## Trypanosoma cruzi TCDM_03061, COX assembly mitochondrial protein

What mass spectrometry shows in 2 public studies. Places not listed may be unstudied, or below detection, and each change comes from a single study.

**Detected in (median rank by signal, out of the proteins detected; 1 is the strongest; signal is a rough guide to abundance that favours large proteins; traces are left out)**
cultured cells [no. 1400 of 3700 (1 study)]

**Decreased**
Trypanosoma cruzi Sylvio X10 metacyclic trypomastigotes purified from culture vs Trypanosoma cruzi Sylvio X10 epimastigotes from axenic culture | metacyclic trypomastigotes vs epimastigotes | 2.5-fold (n=4)
Trypanosoma cruzi Sylvio X10 amastigotes purified from infected H9-C2 cardiomyocyte cultures vs Trypanosoma cruzi Sylvio X10 epimastigotes from axenic culture | amastigotes vs epimastigotes | 2.9-fold (n=4)
Trypanosoma cruzi Sylvio X10 cell culture-derived trypomastigotes from infected H9-C2 cardiomyocyte cultures vs Trypanosoma cruzi Sylvio X10 epimastigotes from axenic culture | cell-derived trypomastigotes vs epimastigotes | 4.6-fold (n=4)